## susF Outer membrane protein SusF, Bacteroides thetaiotaomicron [G8JZS6]

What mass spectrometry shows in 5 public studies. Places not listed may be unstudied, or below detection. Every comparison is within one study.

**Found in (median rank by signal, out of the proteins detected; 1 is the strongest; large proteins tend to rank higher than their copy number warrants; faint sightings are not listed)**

• cultured cells (Bacteroides thetaiotaomicron with Agathobacter rectalis)	#170 of 2000 (1 study)
• cultured cells	#700 of 2100 (2 studies, 170 to 1200)

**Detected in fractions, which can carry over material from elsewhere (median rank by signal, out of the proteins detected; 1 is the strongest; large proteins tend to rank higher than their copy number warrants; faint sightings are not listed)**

• cultured cells, outer membrane vesicles	#61 of 760 (1 study)
• cultured cells, membranes	#780 of 3200 (1 study)

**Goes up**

• mucin vs glucose as sole carbon source, in Bacteroides thetaiotaomicron VPI-5482 cultures in minimal medium: quantified only in Mucin (n=3)
• soy protein vs glucose as sole carbon source, in Bacteroides thetaiotaomicron VPI-5482 cultures in minimal medium: quantified only in Soy protein (n=3)
• yeast protein vs glucose as sole carbon source, in Bacteroides thetaiotaomicron VPI-5482 cultures in minimal medium: quantified only in Yeast protein (n=3)

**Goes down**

• egg-white protein vs yeast protein as sole carbon source, in Bacteroides thetaiotaomicron VPI-5482 cultures in minimal medium: 9.8-fold (n=4)
• glucose-6-phosphate dehydrogenase (BT1221) deletion vs wild type, in outer membrane vesicles from cultures of Bacteroides thetaiotaomicron VPI-5482: 8.3-fold (n=5)
• BT1221 (G6PDH) deletion vs wild type, in whole cells of Bacteroides thetaiotaomicron VPI-5482: 2.1-fold (n=6)